Oryza sativa Os04g0533300 (OSJNBb0039L24.13 protein) [Q7XMK5]

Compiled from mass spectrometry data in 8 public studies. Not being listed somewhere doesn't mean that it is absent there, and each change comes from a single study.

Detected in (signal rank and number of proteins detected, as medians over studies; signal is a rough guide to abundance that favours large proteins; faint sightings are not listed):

- shoot [no. 130 of 4300 (1 study)]
- shoot (Oryza sativa with Rhizoctonia solani) [no. 160 of 4300 (1 study)]
- leaf [no. 220 of 7500 (5 studies, 160 to 1200)]
- seedling [no. 200 of 4200 (1 study)]
- leaf (Oryza sativa with Schizotetranychus oryzae) [no. 280 of 510 (1 study)]

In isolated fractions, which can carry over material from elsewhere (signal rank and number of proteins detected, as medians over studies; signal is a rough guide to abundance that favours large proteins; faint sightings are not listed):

- shoot, extracellular vesicles (Oryza sativa with Rhizoctonia solani) [no. 1 of 3300 (1 study)]
- shoot, extracellular vesicles [no. 2 of 3900 (1 study)]
- leaf, plasma membrane [no. 87 of 2000 (1 study)]
- etiolated seedling, plasma membrane [no. 110 of 1500 (1 study)]
- leaf sheath, plasma membrane [no. 350 of 1900 (1 study)]

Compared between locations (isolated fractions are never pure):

- seed vs leaf, in Oryza sativa: 8.6x lower (n=3)